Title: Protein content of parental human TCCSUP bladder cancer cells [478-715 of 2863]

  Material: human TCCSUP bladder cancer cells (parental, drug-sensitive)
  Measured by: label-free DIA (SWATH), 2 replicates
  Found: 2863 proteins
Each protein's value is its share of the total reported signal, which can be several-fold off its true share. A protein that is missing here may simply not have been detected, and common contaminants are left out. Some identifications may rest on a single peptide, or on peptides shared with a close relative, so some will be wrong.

478. PMPCB (Mitochondrial-processing peptidase subunit beta) [O75439]	0.05%
479. SNRPA1 (U2 small nuclear ribonucleoprotein A') [P09661]	0.05%
480. ERO1A (ERO1-like protein alpha) [Q96HE7]	0.05%
481. RPS11 (Small ribosomal subunit protein uS17) [P62280]	0.049%
482. HGS (Hepatocyte growth factor-regulated tyrosine kinase substrate) [O14964]	0.049%
483. TUBB2A (Tubulin beta-2A chain) [Q13885]	0.049%
484. JPT1 (Jupiter microtubule associated homolog 1) [Q9UK76]	0.049%
485. RABIF (Guanine nucleotide exchange factor MSS4) [P47224]	0.049%
486. RUVBL1 (RuvB-like 1) [Q9Y265]	0.049%
487. RBM25 (RNA-binding protein 25) [P49756]	0.049%
488. CHLSN (Protein cholesin) [Q9BRJ6]	0.049%
489. RAB1A (Ras-related protein Rab-1A) [P62820]	0.049%
490. GOT2 (Aspartate aminotransferase, mitochondrial) [P00505]	0.049%
491. EXOSC5 (Exosome complex component RRP46) [Q9NQT4]	0.049%
492. EEF1E1 (Eukaryotic translation elongation factor 1 epsilon-1) [O43324]	0.048%
493. FASN (Fatty acid synthase) [P49327]	0.048%
494. NUDT21 (Cleavage and polyadenylation specificity factor subunit 5) [O43809]	0.048%
495. HNRNPA2B1 (Heterogeneous nuclear ribonucleoproteins A2/B1) [P22626]	0.048%
496. UBAP2L (Ubiquitin-associated protein 2-like) [Q14157]	0.048%
497. PRPF19 (Pre-mRNA-processing factor 19) [Q9UMS4]	0.048%
498. DNM1L (Dynamin-1-like protein) [O00429]	0.048%
499. YBX3 (Y-box-binding protein 3) [P16989]	0.048%
500. CDV3 (Protein CDV3 homolog) [Q9UKY7]	0.048%
501. PTBP3 (Polypyrimidine tract-binding protein 3) [O95758]	0.048%
502. RAB6A (Ras-related protein Rab-6A) [P20340]	0.048%
503. DRG1 (Developmentally-regulated GTP-binding protein 1) [Q9Y295]	0.048%
504. SMARCC1 (SWI/SNF complex subunit SMARCC1) [Q92922]	0.047%
505. SNU13 (NHP2-like protein 1) [P55769]	0.047%
506. LZIC (Protein LZIC) [Q8WZA0]	0.047%
507. IGF2R (Cation-independent mannose-6-phosphate receptor) [P11717]	0.047%
508. UCHL3 (Ubiquitin carboxyl-terminal hydrolase isozyme L3) [P15374]	0.047%
509. ACOT7 (Cytosolic acyl coenzyme A thioester hydrolase) [O00154]	0.047%
510. SLTM (SAFB-like transcription modulator) [Q9NWH9]	0.047%
511. STAU1 (Double-stranded RNA-binding protein Staufen homolog 1) [O95793]	0.047%
512. TOLLIP (Toll-interacting protein) [Q9H0E2]	0.047%
513. OXCT1 (Succinyl-CoA:3-ketoacid coenzyme A transferase 1, mitochondrial) [P55809]	0.047%
514. ZW10 (Centromere/kinetochore protein zw10 homolog) [O43264]	0.047%
515. ATP5F1B (ATP synthase F(1) complex subunit beta, mitochondrial) [P06576]	0.047%
516. CD151 (CD151 antigen) [P48509]	0.047%
517. HCCS (Holocytochrome c-type synthase) [P53701]	0.047%
518. RPS27A (Ubiquitin-ribosomal protein eS31 fusion protein) [P62979]	0.047%
519. MDH2 (Malate dehydrogenase, mitochondrial) [P40926]	0.046%
520. TIMM8B (Mitochondrial import inner membrane translocase subunit Tim8 B) [Q9Y5J9]	0.046%
521. ACTBL2 (Beta-actin-like protein 2) [Q562R1]	0.046%
522. ZNF428 (Zinc finger protein 428) [Q96B54]	0.046%
523. CDC73 (Parafibromin) [Q6P1J9]	0.046%
524. RBMX (RNA-binding motif protein, X chromosome) [P38159]	0.046%
525. LUC7L3 (Luc7-like protein 3) [O95232]	0.046%
526. COPS8 (COP9 signalosome complex subunit 8) [Q99627]	0.046%
527. VAC14 (Protein VAC14 homolog) [Q08AM6]	0.046%
528. HEATR3 (HEAT repeat-containing protein 3) [Q7Z4Q2]	0.046%
529. SNAP23 (Synaptosomal-associated protein 23) [O00161]	0.046%
530. NECAP2 (Adaptin ear-binding coat-associated protein 2) [Q9NVZ3]	0.046%
531. CDC26 (Anaphase-promoting complex subunit CDC26) [Q8NHZ8]	0.046%
532. HDLBP (Vigilin) [Q00341]	0.046%
533. VAPA (Vesicle-associated membrane protein-associated protein A) [Q9P0L0]	0.046%
534. TYMS (Thymidylate synthase) [P04818]	0.046%
535. HNRNPF (Heterogeneous nuclear ribonucleoprotein F) [P52597]	0.046%
536. GGA2 (ADP-ribosylation factor-binding protein GGA2) [Q9UJY4]	0.045%
537. PSMC3 (26S proteasome regulatory subunit 6A) [P17980]	0.045%
538. SEC23A (Protein transport protein Sec23A) [Q15436]	0.045%
539. LDHA (L-lactate dehydrogenase A chain) [P00338]	0.045%
540. SERPINH1 (Serpin H1) [P50454]	0.045%
541. MRI1 (Methylthioribose-1-phosphate isomerase) [Q9BV20]	0.045%
542. EXOSC2 (Exosome complex component RRP4) [Q13868]	0.045%
543. MMP2 (72 kDa type IV collagenase) [P08253]	0.045%
544. GABPA (GA-binding protein alpha chain) [Q06546]	0.045%
545. G3BP2 (Ras GTPase-activating protein-binding protein 2) [Q9UN86]	0.045%
546. NCAPD2 (Condensin complex subunit 1) [Q15021]	0.045%
547. MTREX (Exosome RNA helicase MTR4) [P42285]	0.045%
548. TIMM13 (Mitochondrial import inner membrane translocase subunit Tim13) [Q9Y5L4]	0.045%
549. SEPHS1 (Selenide, water dikinase 1) [P49903]	0.045%
550. SARNP (SAP domain-containing ribonucleoprotein) [P82979]	0.045%
551. PPA1 (Inorganic pyrophosphatase) [Q15181]	0.045%
552. RFC4 (Replication factor C subunit 4) [P35249]	0.045%
553. G3BP1 (Ras GTPase-activating protein-binding protein 1) [Q13283]	0.045%
554. AAMP (Angio-associated migratory cell protein) [Q13685]	0.045%
555. AASDHPPT (L-aminoadipate-semialdehyde dehydrogenase-phosphopantetheinyl transferase) [Q9NRN7]	0.045%
556. DAZAP1 (DAZ-associated protein 1) [Q96EP5]	0.044%
557. NPEPPS (Puromycin-sensitive aminopeptidase) [P55786]	0.044%
558. AAGAB (Alpha- and gamma-adaptin-binding protein p34) [Q6PD74]	0.044%
559. U2AF2 (Splicing factor U2AF 65 kDa subunit) [P26368]	0.044%
560. PSMD4 (26S proteasome non-ATPase regulatory subunit 4) [P55036]	0.044%
561. GDI2 (Rab GDP dissociation inhibitor beta) [P50395]	0.044%
562. GART (Trifunctional purine biosynthetic protein adenosine-3) [P22102]	0.044%
563. TXNL1 (Thioredoxin-like protein 1) [O43396]	0.044%
564. CAPZA2 (F-actin-capping protein subunit alpha-2) [P47755]	0.044%
565. PAFAH1B3 (Platelet-activating factor acetylhydrolase IB subunit alpha1) [Q15102]	0.044%
566. HSPA4 (Heat shock 70 kDa protein 4) [P34932]	0.044%
567. SEC23IP (SEC23-interacting protein) [Q9Y6Y8]	0.044%
568. DTYMK (Thymidylate kinase) [P23919]	0.044%
569. MMP9 (Matrix metalloproteinase-9) [P14780]	0.044%
570. SFN (14-3-3 protein sigma) [P31947]	0.044%
571. CZIB (CXXC motif containing zinc binding protein) [Q9NWV4]	0.044%
572. TECR (Very-long-chain enoyl-CoA reductase) [Q9NZ01]	0.044%
573. LYPLA1 (Acyl-protein thioesterase 1) [O75608]	0.044%
574. UBTF (Nucleolar transcription factor 1) [P17480]	0.044%
575. PRELP (Prolargin) [P51888]	0.044%
576. TIMM8A (Mitochondrial import inner membrane translocase subunit Tim8 A) [O60220]	0.044%
577. ENO2 (Gamma-enolase) [P09104]	0.043%
578. ATP5F1A (ATP synthase F(1) complex subunit alpha, mitochondrial) [P25705]	0.043%
579. UBQLN1 (Ubiquilin-1) [Q9UMX0]	0.043%
580. TRMT61A (tRNA (adenine(58)-N(1))-methyltransferase catalytic subunit TRMT61A) [Q96FX7]	0.043%
581. CCAR2 (Cell cycle and apoptosis regulator protein 2) [Q8N163]	0.043%
582. RCC2 (Protein RCC2) [Q9P258]	0.043%
583. DCUN1D1 (DCN1-like protein 1) [Q96GG9]	0.043%
584. EIF3K (Eukaryotic translation initiation factor 3 subunit K) [Q9UBQ5]	0.043%
585. RTCA (RNA 3'-terminal phosphate cyclase) [O00442]	0.043%
586. HAT1 (Histone acetyltransferase type B catalytic subunit) [O14929]	0.043%
587. ANP32A (Acidic leucine-rich nuclear phosphoprotein 32 family member A) [P39687]	0.043%
588. YWHAB (14-3-3 protein beta/alpha) [P31946]	0.043%
589. PFAS (Phosphoribosylformylglycinamidine synthase) [O15067]	0.043%
590. GANAB (Neutral alpha-glucosidase AB) [Q14697]	0.043%
591. UBE2T (Ubiquitin-conjugating enzyme E2 T) [Q9NPD8]	0.043%
592. MTHFD1 (C-1-tetrahydrofolate synthase, cytoplasmic) [P11586]	0.043%
593. SMS (Spermine synthase) [P52788]	0.043%
594. TAF10 (Transcription initiation factor TFIID subunit 10) [Q12962]	0.043%
595. PFKP (ATP-dependent 6-phosphofructokinase, platelet type) [Q01813]	0.042%
596. RNH1 (Ribonuclease inhibitor) [P13489]	0.042%
597. CCDC43 (Coiled-coil domain-containing protein 43) [Q96MW1]	0.042%
598. RPL6 (Large ribosomal subunit protein eL6) [Q02878]	0.042%
599. SRSF11 (Serine/arginine-rich splicing factor 11) [Q05519]	0.042%
600. DDX27 (Probable ATP-dependent RNA helicase DDX27) [Q96GQ7]	0.042%
601. GNB1 (Guanine nucleotide-binding protein G(I)/G(S)/G(T) subunit beta-1) [P62873]	0.042%
602. ADH5 (Alcohol dehydrogenase class-3) [P11766]	0.042%
603. U2SURP (U2 snRNP-associated SURP motif-containing protein) [O15042]	0.042%
604. PAFAH1B1 (Platelet-activating factor acetylhydrolase IB subunit beta) [P43034]	0.042%
605. ABLIM1 (Actin-binding LIM protein 1) [O14639]	0.042%
606. VARS1 (Valine--tRNA ligase) [P26640]	0.042%
607. NSUN2 (RNA cytosine C(5)-methyltransferase NSUN2) [Q08J23]	0.042%
608. SEH1L (Nucleoporin SEH1) [Q96EE3]	0.042%
609. LSM6 (U6 snRNA-associated Sm-like protein LSm6) [P62312]	0.042%
610. PTMA (Prothymosin alpha) [P06454]	0.042%
611. DHPS (Deoxyhypusine synthase) [P49366]	0.041%
612. PSAT1 (Phosphoserine aminotransferase) [Q9Y617]	0.041%
613. PARN (Poly(A)-specific ribonuclease PARN) [O95453]	0.041%
614. ABCE1 (ATP-binding cassette sub-family E member 1) [P61221]	0.041%
615. TKT (Transketolase) [P29401]	0.041%
616. G6PD (Glucose-6-phosphate 1-dehydrogenase) [P11413]	0.041%
617. PSMD7 (26S proteasome non-ATPase regulatory subunit 7) [P51665]	0.041%
618. YWHAH (14-3-3 protein eta) [Q04917]	0.041%
619. PSMB9 (Proteasome subunit beta type-9) [P28065]	0.041%
620. SMC2 (Structural maintenance of chromosomes protein 2) [O95347]	0.041%
621. TUFM (Elongation factor Tu, mitochondrial) [P49411]	0.041%
622. P3H2 (Prolyl 3-hydroxylase 2) [Q8IVL5]	0.041%
623. RNF114 (E3 ubiquitin-protein ligase RNF114) [Q9Y508]	0.04%
624. ARHGDIA (Rho GDP-dissociation inhibitor 1) [P52565]	0.04%
625. RAP2B (Ras-related protein Rap-2b) [P61225]	0.04%
626. ARCN1 (Coatomer subunit delta) [P48444]	0.04%
627. FAM162A (Protein FAM162A) [Q96A26]	0.04%
628. NAXE (NAD(P)H-hydrate epimerase) [Q8NCW5]	0.04%
629. RBBP7 (Histone-binding protein RBBP7) [Q16576]	0.04%
630. ARHGEF1 (Rho guanine nucleotide exchange factor 1) [Q92888]	0.04%
631. EIF5 (Eukaryotic translation initiation factor 5) [P55010]	0.04%
632. EIF4H (Eukaryotic translation initiation factor 4H) [Q15056]	0.04%
633. HCFC1 (Host cell factor 1) [P51610]	0.04%
634. OLA1 (Obg-like ATPase 1) [Q9NTK5]	0.04%
635. HDGFL2 (Hepatoma-derived growth factor-related protein 2) [Q7Z4V5]	0.04%
636. PSMD3 (26S proteasome non-ATPase regulatory subunit 3) [O43242]	0.04%
637. TRAP1 (Heat shock protein 75 kDa, mitochondrial) [Q12931]	0.04%
638. CORO1C (Coronin-1C) [Q9ULV4]	0.04%
639. HEBP2 (Heme-binding protein 2) [Q9Y5Z4]	0.04%
640. CAPG (Macrophage-capping protein) [P40121]	0.04%
641. ACAT2 (Acetyl-CoA acetyltransferase, cytosolic) [Q9BWD1]	0.04%
642. NOL6 (Nucleolar protein 6) [Q9H6R4]	0.04%
643. THBS1 (Thrombospondin-1) [P07996]	0.04%
644. SRSF3 (Serine/arginine-rich splicing factor 3) [P84103]	0.039%
645. FARSB (Phenylalanine--tRNA ligase beta subunit) [Q9NSD9]	0.039%
646. VCL (Vinculin) [P18206]	0.039%
647. LASP1 (LIM and SH3 domain protein 1) [Q14847]	0.039%
648. IMPDH2 (Inosine-5'-monophosphate dehydrogenase 2) [P12268]	0.039%
649. MTAP (S-methyl-5'-thioadenosine phosphorylase) [Q13126]	0.039%
650. DYNC1LI1 (Cytoplasmic dynein 1 light intermediate chain 1) [Q9Y6G9]	0.039%
651. GSTM3 (Glutathione S-transferase Mu 3) [P21266]	0.039%
652. PSMD9 (26S proteasome non-ATPase regulatory subunit 9) [O00233]	0.039%
653. SRRM2 (Serine/arginine repetitive matrix protein 2) [Q9UQ35]	0.039%
654. ATXN2L (Ataxin-2-like protein) [Q8WWM7]	0.039%
655. SON (Protein SON) [P18583]	0.039%
656. TOMM34 (Mitochondrial import receptor subunit TOM34) [Q15785]	0.039%
657. S100A14 (Protein S100-A14) [Q9HCY8]	0.039%
658. EHD4 (EH domain-containing protein 4) [Q9H223]	0.039%
659. PSMA5 (Proteasome subunit alpha type-5) [P28066]	0.039%
660. DNAJA2 (DnaJ homolog subfamily A member 2) [O60884]	0.039%
661. STEAP3 (Metalloreductase STEAP3) [Q658P3]	0.039%
662. PPP1CA (Serine/threonine-protein phosphatase PP1-alpha catalytic subunit) [P62136]	0.039%
663. UHRF1 (E3 ubiquitin-protein ligase UHRF1) [Q96T88]	0.039%
664. DANCR (Putative uncharacterized protein DANCR) [P0C864]	0.039%
665. CMPK1 (UMP-CMP kinase) [P30085]	0.038%
666. PSMD5 (26S proteasome non-ATPase regulatory subunit 5) [Q16401]	0.038%
667. ECI2 (Enoyl-CoA delta isomerase 2) [O75521]	0.038%
668. DDX21 (Nucleolar RNA helicase 2) [Q9NR30]	0.038%
669. PSMA3 (Proteasome subunit alpha type-3) [P25788]	0.038%
670. GOLGA2 (Golgin subfamily A member 2) [Q08379]	0.038%
671. RPA1 (Replication protein A 70 kDa DNA-binding subunit) [P27694]	0.038%
672. MCMBP (Mini-chromosome maintenance complex-binding protein) [Q9BTE3]	0.038%
673. PSMA7 (Proteasome subunit alpha type-7) [O14818]	0.038%
674. CCT3 (T-complex protein 1 subunit gamma) [P49368]	0.038%
675. RCN2 (Reticulocalbin-2) [Q14257]	0.038%
676. PLOD1 (Procollagen-lysine,2-oxoglutarate 5-dioxygenase 1) [Q02809]	0.038%
677. SF3A2 (Splicing factor 3A subunit 2) [Q15428]	0.038%
678. PPAN (Suppressor of SWI4 1 homolog) [Q9NQ55]	0.038%
679. DTD1 (D-aminoacyl-tRNA deacylase 1) [Q8TEA8]	0.038%
680. FAF1 (FAS-associated factor 1) [Q9UNN5]	0.038%
681. SUPT16H (FACT complex subunit SPT16) [Q9Y5B9]	0.038%
682. IDE (Insulin-degrading enzyme) [P14735]	0.038%
683. GPX4 (Phospholipid hydroperoxide glutathione peroxidase GPX4) [P36969]	0.038%
684. STK24 (Serine/threonine-protein kinase 24) [Q9Y6E0]	0.038%
685. CBX3 (Chromobox protein homolog 3) [Q13185]	0.038%
686. EIF4A3 (Eukaryotic initiation factor 4A-III) [P38919]	0.038%
687. HSPA8 (Heat shock cognate 71 kDa protein) [P11142]	0.038%
688. MYG1 (MYG1 exonuclease) [Q9HB07]	0.038%
689. EWSR1 (RNA-binding protein EWS) [Q01844]	0.038%
690. PSMB2 (Proteasome subunit beta type-2) [P49721]	0.037%
691. SCAMP3 (Secretory carrier-associated membrane protein 3) [O14828]	0.037%
692. CBFB (Core-binding factor subunit beta) [Q13951]	0.037%
693. EMC8 (ER membrane protein complex subunit 8) [O43402]	0.037%
694. CREG1 (Protein CREG1) [O75629]	0.037%
695. IGF2BP1 (Insulin-like growth factor 2 mRNA-binding protein 1) [Q9NZI8]	0.037%
696. POF1B (Protein POF1B) [Q8WVV4]	0.037%
697. URM1 (Ubiquitin-related modifier 1) [Q9BTM9]	0.037%
698. EIF3A (Eukaryotic translation initiation factor 3 subunit A) [Q14152]	0.037%
699. HSPA14 (Heat shock 70 kDa protein 14) [Q0VDF9]	0.037%
700. PRDX3 (Thioredoxin-dependent peroxide reductase, mitochondrial) [P30048]	0.037%
701. PPP1CB (Serine/threonine-protein phosphatase PP1-beta catalytic subunit) [P62140]	0.037%
702. PTPRF (Receptor-type tyrosine-protein phosphatase F) [P10586]	0.037%
703. CAPNS1 (Calpain small subunit 1) [P04632]	0.037%
704. PFDN4 (Prefoldin subunit 4) [Q9NQP4]	0.037%
705. UBE2K (Ubiquitin-conjugating enzyme E2 K) [P61086]	0.037%
706. EIF2A (Eukaryotic translation initiation factor 2A) [Q9BY44]	0.037%
707. WFDC2 (WAP four-disulfide core domain protein 2) [Q14508]	0.037%
708. FHL2 (Four and a half LIM domains protein 2) [Q14192]	0.037%
709. ABCF3 (ATP-binding cassette sub-family F member 3) [Q9NUQ8]	0.037%
710. CCT7 (T-complex protein 1 subunit eta) [Q99832]	0.037%
711. UTP18 (U3 small nucleolar RNA-associated protein 18 homolog) [Q9Y5J1]	0.037%
712. H1-3 (Histone H1.3) [P16402]	0.037%
713. CIAO1 (Probable cytosolic iron-sulfur protein assembly protein CIAO1) [O76071]	0.037%
714. PRMT1 (Protein arginine N-methyltransferase 1) [Q99873]	0.037%
715. PPID (Peptidyl-prolyl cis-trans isomerase D) [Q08752]	0.037%